Cardiolipin species in mitochondria-enriched fractions of vehicle-treated human HEK293T cells

Mitochondria-enriched fractions were isolated from human HEK293T cells carrying a doxycycline-inducible NDUFA1-EGFP construct (NDUFA1 is a membrane-arm subunit of respiratory complex I). The cells received BSA-conjugated ethanol as a vehicle control for 72 h. Cardiolipins, the four-chain phospholipids typical of the inner mitochondrial membrane, were then measured by targeted LC-MS/MS.

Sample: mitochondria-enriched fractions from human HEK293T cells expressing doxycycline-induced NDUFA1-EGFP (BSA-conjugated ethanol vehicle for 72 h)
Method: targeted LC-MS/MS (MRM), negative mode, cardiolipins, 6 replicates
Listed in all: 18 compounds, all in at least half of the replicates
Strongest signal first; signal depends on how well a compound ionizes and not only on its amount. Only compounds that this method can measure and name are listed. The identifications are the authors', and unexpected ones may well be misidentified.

| name | seen in |
| --- | --- |
| CL 16:1_18:1_18:1_18:2 | 6/6 |
| CL 16:1_16:1_18:1_18:2 or CL 16:0_16:1_18:2_18:2 | 6/6 |
| CL 18:1_18:1_18:2_18:2 | 6/6 |
| CL 16:1_18:1_18:2_18:2 | 6/6 |
| CL 18:1_18:2_18:2_18:2 | 6/6 |
| CL 16:0_16:0_18:1_18:1 or CL 16:0_16:1_18:0_18:1 | 4/6 |
| CL 18:1_18:1_18:1_18:2 or CL 18:0_18:1_18:2_18:2 | 6/6 |
| CL 18:1_18:1_18:1_18:1 | 6/6 |
| CL 16:0_18:1_18:1_18:1 or CL 16:1_18:0_18:1_18:1 | 6/6 |
| CL 16:1_16:1_18:2_18:2 | 6/6 |
| CL 16:1_16:1_16:1_18:2 | 6/6 |
| CL 16:1_18:2_18:2_18:2 | 6/6 |
| CL 16:0_16:1_16:1_18:2 | 6/6 |
| CL 16:0_16:0_16:0_18:1 | 4/6 |
| CL 18:2_18:2_18:2_18:2 | 5/6 |
| CL 16:1_16:1_18:1_18:1 | 4/6 |
| CL 16:1_18:1_18:1_18:3 or CL 16:0_18:0_18:3_18:3 | 6/6 |
| CL 16:1_18:1_18:3_18:3 | 3/6 |

The most intense species carry mixtures of palmitoleoyl (16:1), oleoyl (18:1) and linoleoyl (18:2) chains. Tetralinoleoyl cardiolipin (18:2 on all four chains), which dominates in heart, ranks comparatively low here. Responses in targeted MRM differ between species, so cross-species rankings are approximate, and the fraction is a crude differential-centrifugation pellet.